**HNRNPU immunoprecipitation from human neural cells after 28 days of differentiation**

HNRNPU is a nuclear RNA-binding protein involved in gene regulation, and pathogenic variants in its gene cause a severe neurodevelopmental disorder. Human iPSC-derived neuroepithelial stem cells were allowed to differentiate for 28 days without growth factors, giving mixed neurogenic cultures. These cells were lightly crosslinked, and HNRNPU was immunoprecipitated and compared with a rabbit IgG control pull-down.

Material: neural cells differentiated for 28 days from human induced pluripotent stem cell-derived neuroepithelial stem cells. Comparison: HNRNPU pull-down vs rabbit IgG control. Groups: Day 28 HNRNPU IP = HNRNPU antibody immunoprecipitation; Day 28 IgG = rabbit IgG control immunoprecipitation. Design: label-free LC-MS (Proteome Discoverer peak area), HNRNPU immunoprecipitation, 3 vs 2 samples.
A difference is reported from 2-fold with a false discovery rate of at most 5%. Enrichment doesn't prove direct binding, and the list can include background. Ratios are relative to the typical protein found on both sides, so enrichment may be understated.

Of 117 proteins tested, 88 were enriched.

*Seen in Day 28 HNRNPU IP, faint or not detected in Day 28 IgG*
Heterogeneous nuclear ribonucleoprotein U (HNRNPU): 3/3 replicates; Putative MAPK activating protein (Q7Z426): 3/3 replicates; Y-box-binding protein 1 (YBX1): 3/3 replicates; Insulin-like growth factor 2 mRNA-binding protein 1 (IGF2BP1): 3/3 replicates; Insulin-like growth factor 2 mRNA-binding protein 3 (IGF2BP3): 3/3 replicates; Small ribosomal subunit protein eS8 (RPS8): 3/3 replicates; Small ribosomal subunit protein eS6 (RPS6): 3/3 replicates; Y-box-binding protein 3 (YBX3): 3/3 replicates; Small ribosomal subunit protein eS1 (RPS3A): 3/3 replicates; Insulin-like growth factor 2 mRNA-binding protein 2 (IGF2BP2): 3/3 replicates; Small ribosomal subunit protein uS3 (RPS3): 3/3 replicates; cDNA, FLJ95978, highly similar to Homo sapiens Y box binding protein 2 (YBX2), mRNA (B2RCC2): 3/3 replicates; Small ribosomal subunit protein eS12 (RPS12): 3/3 replicates; Polyadenylate-binding protein 1 (PABPC1): 3/3 replicates; Small ribosomal subunit protein uS5 (RPS2): 3/3 replicates; Large ribosomal subunit protein eL18 (RPL18): 3/3 replicates; Ribosomal protein L19 (RPL19): 3/3 replicates; cDNA FLJ75556, highly similar to Homo sapiens ribosomal protein L14, mRNA (A8K7N0): 3/3 replicates; Polyadenylate-binding protein (PABPC4): 3/3 replicates; ELAV-like protein (ELAVL2): 3/3 replicates; 60S ribosomal protein L30 (RPL30): 3/3 replicates; Large ribosomal subunit protein eL33 (RPL35A): 3/3 replicates; RPL14 protein (RPL14): 3/3 replicates; Histone H1.10 (H1-10): 3/3 replicates; Small ribosomal subunit protein uS13 (RPS18): 3/3 replicates; Heterogeneous nuclear ribonucleoprotein Q (SYNCRIP): 3/3 replicates; Large ribosomal subunit protein uL4 (RPL4): 3/3 replicates; Large ribosomal subunit protein eL8 (RPL7A): 3/3 replicates; Nucleolin, isoform CRA_c (NCL): 3/3 replicates.
60S acidic ribosomal protein P0 (RPLP0): 3/3 replicates; HNRPR protein (HNRPR): 3/3 replicates; ELAV-like protein (ELAVL3): 3/3 replicates; Small ribosomal subunit protein uS9 (RPS16): 3/3 replicates; Small ribosomal subunit protein eS24 (RPS24): 3/3 replicates; Heterogeneous nuclear ribonucleoprotein D0 (HNRNPD): 3/3 replicates; Ribosomal protein L15 (RPL15): 3/3 replicates; 60S ribosomal protein L17 (RPL17): 3/3 replicates; Heterogeneous nuclear ribonucleoprotein H2 (HNRNPH2): 3/3 replicates; Small ribosomal subunit protein uS17 (RPS11): 3/3 replicates; Heterogeneous nuclear ribonucleoprotein H (HNRNPH1): 3/3 replicates; Small ribosomal subunit protein uS4 (RPS9): 3/3 replicates; Poly(rC)-binding protein 1 (PCBP1): 3/3 replicates; Large ribosomal subunit protein uL3 (RPL3): 3/3 replicates; Large ribosomal subunit protein uL1 (RPL10A): 3/3 replicates; cDNA FLJ58476, highly similar to Poly(rC)-binding protein 2 (B4DLC0): 3/3 replicates; Large ribosomal subunit protein uL30 (RPL7): 3/3 replicates; Heterogeneous nuclear ribonucleoproteins A2/B1 (HNRNPA2B1): 3/3 replicates; Leucine-rich PPR motif-containing protein, mitochondrial (LRPPRC): 3/3 replicates; Histone H1.5 (H1-5): 3/3 replicates; Heterochromatin protein 1-binding protein 3 (HP1BP3): 3/3 replicates; 60S ribosomal protein L22 (RPL22): 3/3 replicates; Heterogeneous nuclear ribonucleoprotein A1 (HNRNPA1): 3/3 replicates; Large ribosomal subunit protein uL23 (RPL23A): 3/3 replicates; Translation elongation factor 1 alpha 1-like 14 (EEF1A1L14): 3/3 replicates; cDNA FLJ54552, highly similar to Heterogeneous nuclear ribonucleoprotein K (HNRNPK): 3/3 replicates; Heterogeneous nuclear ribonucleoproteins C1/C2 (HNRNPC): 3/3 replicates; 60S ribosomal protein L32 (RPL32): 3/3 replicates; Glutamine--fructose-6-phosphate aminotransferase [isomerizing] 1 (GFPT1): 3/3 replicates.
cDNA FLJ54023, highly similar to Heat shock protein HSP 90-beta (B4DMA2): 3/3 replicates; Large ribosomal subunit protein eL13 (RPL13): 3/3 replicates; HSP90AA1 protein (HSP90AA1): 3/3 replicates; Probable ATP-dependent RNA helicase DDX6 (DDX6): 3/3 replicates; Polyadenylate-binding protein 2 (PABPN1): 3/3 replicates; Eukaryotic translation initiation factor 3 subunit L (EIF3L): 3/3 replicates; RNA-binding protein Musashi homolog 2 (MSI2): 3/3 replicates; Small ribosomal subunit protein eS19 (RPS19): 3/3 replicates; SRA stem-loop-interacting RNA-binding protein, mitochondrial (SLIRP): 3/3 replicates; 60S ribosomal protein L8 (RPL8): 3/3 replicates; Small ribosomal subunit protein uS8 (RPS15A): 3/3 replicates; Small ribosomal subunit protein eS10 (RPS10): 3/3 replicates; Large ribosomal subunit protein uL11 (RPL12): 3/3 replicates; 28S ribosomal protein S22, mitochondrial (MRPS22): 3/3 replicates; Interleukin enhancer-binding factor 3 (ILF3): 3/3 replicates; ATP-dependent RNA helicase DHX30 (DHX30): 3/3 replicates; 28S ribosomal protein S23, mitochondrial (MRPS23): 3/3 replicates; Autoantigen La (SSB): 3/3 replicates; E3 ubiquitin-protein ligase MYCBP2 (MYCBP2): 3/3 replicates; Regulator of nonsense transcripts 1 (UPF1): 3/3 replicates; RPS4Y1 protein (RPS4Y1): 3/3 replicates; ATP-dependent RNA helicase DDX39A (DDX39A): 3/3 replicates; 40S ribosomal protein S5 (RPS5): 3/3 replicates; Small ribosomal subunit protein mS29 (DAP3): 3/3 replicates; Heterogeneous nuclear ribonucleoprotein A/B (HNRNPAB): 3/3 replicates; ERC protein 2 (ERC2): 3/3 replicates; Small ribosomal subunit protein mS39 (PTCD3): 3/3 replicates; RNA-binding protein FXR2 (FXR2): 3/3 replicates; RPS4X protein (RPS4X): 3/3 replicates.
Heterogeneous nuclear ribonucleoprotein D-like (HNRNPDL): 3/3 replicates.

Besides HNRNPU, the proteins seen only in the HNRNPU pull-down include all three IGF2BP mRNA-binding proteins, the Y-box proteins YBX1 and YBX3, and several small ribosomal subunit proteins. Together these suggest that HNRNPU associates with cytoplasmic mRNA-protein complexes and the translation machinery. The two IgG control pull-downs yielded far fewer measured proteins than the HNRNPU pull-downs, so proteins called 'only in test' partly reflect how sparse the control is. All replicates come from one male control cell line, so they are repeat cultures from a single donor rather than independent individuals.